Title: Fumarate hydratase class II (fumC), Staphylococcus aureus [Q2FX94]

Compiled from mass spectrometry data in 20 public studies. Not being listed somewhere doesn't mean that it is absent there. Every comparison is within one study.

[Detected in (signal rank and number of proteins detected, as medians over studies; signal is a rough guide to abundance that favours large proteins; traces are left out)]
  cultured cells; no. 290 of 1300 (19 studies, middle half 220 to 390)

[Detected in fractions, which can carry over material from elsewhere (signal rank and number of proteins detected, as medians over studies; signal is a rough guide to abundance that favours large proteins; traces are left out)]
  cultured cells, cell surface; no. 140 of 750 (1 study)
  cultured cells, culture medium; no. 150 of 800 (1 study)

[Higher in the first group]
  monensin-resistant mutant 1 vs susceptible parent strain — Staphylococcus aureus USA300 JE2 strains grown in Mueller-Hinton broth — 1.9-fold (n=2)
  monensin-resistant mutant 2 vs susceptible parent strain — Staphylococcus aureus USA300 JE2 strains grown in Mueller-Hinton broth — 1.7-fold (n=2)
  monensin-resistant mutant 3 vs susceptible parent strain — Staphylococcus aureus USA300 JE2 strains grown in Mueller-Hinton broth — 1.4-fold (n=2)
  monensin-resistant mutant 4 vs susceptible parent strain — Staphylococcus aureus USA300 JE2 strains grown in Mueller-Hinton broth — 1.5-fold (n=2)
  6 h vs 3 h of growth — cells of Staphylococcus aureus USA300 LAC grown in TSB — 2.5-fold (n=4)
  16 h vs 3 h of growth — cells of Staphylococcus aureus USA300 LAC grown in TSB — 4-fold (n=4)
  16 h vs 3 h of growth — secreted proteins from Staphylococcus aureus USA300 LAC cultures grown in TSB — 2.7-fold (n=4)
  growth on bovine serum vs growth on BHI — Staphylococcus aureus JE2 (MRSA) cultures grown on agar — 1.9-fold (n=5)

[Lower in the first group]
  500 µM 2,2-dipyridyl (6 h) vs untreated — Staphylococcus aureus USA300 LAC wild-type cells grown in TSB — 2-fold (n=3)
  TiO2 nanotube surface vs plain 3D-printed titanium surface — Staphylococcus aureus NCTC 8325 bacteria adhered to 3D-printed Ti-6Al-4V ELI surfaces for 8 h — 1.8-fold (n=3)